**Glycosyl-4,4'-diaponeurosporenoate acyltransferase (crtO) in Staphylococcus aureus [Q2FDU2]**

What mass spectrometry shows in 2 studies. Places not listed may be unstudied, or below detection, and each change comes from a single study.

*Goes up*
- 6 h vs 3 h of growth — cells of Staphylococcus aureus USA300 LAC grown in TSB — 2.6x (n=4)
- 16 h vs 3 h of growth — cells of Staphylococcus aureus USA300 LAC grown in TSB — 2.7x (n=4)

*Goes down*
- 6 µM L15 (5 h) vs DMSO — Staphylococcus aureus USA300 Lac (JE2) cells — 1.9x (n=4)